# PDGFRA – Platelet-derived growth factor receptor alpha in Gallus gallus

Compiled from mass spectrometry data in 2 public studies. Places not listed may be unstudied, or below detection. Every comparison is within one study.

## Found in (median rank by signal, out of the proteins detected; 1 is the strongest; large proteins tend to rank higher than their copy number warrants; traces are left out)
• chondrogenic micromass culture	no. 3800 of 5900 (1 study)

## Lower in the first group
• day 6 vs day 1 of chondrogenic culture, in chondrogenic micromass cultures from chicken embryonic limb bud chondroprogenitor cells: 2.2× (n=3)

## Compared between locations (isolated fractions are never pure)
• migrasomes (collagen) vs cell body, in Gallus gallus embryo cells: 4.1× higher (n=3)
• migrasomes (trypsin) vs cell body, in Gallus gallus embryo cells: 3.2× higher (n=2)